## Nascent polypeptide-associated complex subunit alpha-like protein 2 (At3g49470) in Arabidopsis thaliana

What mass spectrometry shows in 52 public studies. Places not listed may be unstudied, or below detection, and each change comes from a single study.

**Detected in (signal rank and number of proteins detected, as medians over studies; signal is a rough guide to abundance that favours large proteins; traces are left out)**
- mature pollen [#390 of 3700 (1 study)]
- cultured cells [#900 of 3500 (3 studies, 800 to 2000)]
- seedling [#980 of 3800 (17 studies, middle half 950 to 1300)]
- cell suspension culture [#1200 of 4800 (1 study)]
- shoot [#1100 of 4100 (6 studies, 310 to 2800)]
- leaf [#940 of 2700 (12 studies, middle half 800 to 1100)]
- seedling (Arabidopsis thaliana with Actinacidiphila bryophytorum) [#900 of 2400 (1 study)]
- seedling (Arabidopsis thaliana with Actinacidiphila cocklensis) [#940 of 2400 (1 study)]
- rosette [#1200 of 3800 (3 studies, 720 to 2200)]
- whole plant [#1400 of 4600 (5 studies, 700 to 1600)]
- leaf epidermis (Arabidopsis thaliana with Fusarium graminearum) [#1700 of 3600 (1 study)]
- leaf epidermis [#2400 of 3700 (1 study)]
- seed [#3500 of 7800 (1 study)]
- root [#3600 of 6600 (5 studies, 1200 to 3900)]

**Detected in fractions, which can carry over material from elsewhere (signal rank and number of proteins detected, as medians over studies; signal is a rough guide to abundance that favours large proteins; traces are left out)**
- seedling, heat-stable proteome [#160 of 650 (1 study)]

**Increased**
- Arabidopsis thaliana suspension cell cultures | phosphate vs phosphate-starved | 1.5× (n=4)
- rosette leaves of Arabidopsis thaliana Col-0 plants | combined high light and chilling stress (72 h) vs control conditions, in Col-0 | 3.2× (n=3)
- roots of 11-day-old Arabidopsis thaliana seedlings | 10 mM KNO3 vs 1 mM KNO3, in Col-0 wild type | 2× (n=4)
- seeds of Arabidopsis thaliana Col-0 | 72 h vs 48 h after imbibition | 2.3× (n=3)
- whole seedlings of Arabidopsis thaliana Col-0 grown 3 days in the dark | 24 h white light vs 0 h (etiolated) | 1.6× (n=3)
- whole seedlings of Arabidopsis thaliana Col-0 grown 3 days in the dark | 48 h white light vs 0 h (etiolated) | 2× (n=3)
- whole seedlings of Arabidopsis thaliana Col-0 grown 3 days in the dark | 72 h white light vs 0 h (etiolated) | 1.5× (n=3)
- whole seedlings of Arabidopsis thaliana Col-0 grown 3 days in the dark | 96 h white light vs 0 h (etiolated) | 1.6× (n=3)

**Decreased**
- Arabidopsis thaliana plants | nitrogen starvation vs control with nitrogen, in atg5 knockout | 1.6× (n=4)
- Arabidopsis thaliana plants | nitrogen starvation vs control with nitrogen, in atg7 knockout | 1.5× (n=4)
- Arabidopsis thaliana plants | nitrogen starvation vs control with nitrogen, in atg8 nine-gene mutant | 1.6× (n=4)

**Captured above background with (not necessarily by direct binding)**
- streptavidin pull-downs of biotinylated proteins from Arabidopsis thaliana seedlings | Turbo-FMT pull-down vs Turbo-YFP pull-down | 6.3× (n=3)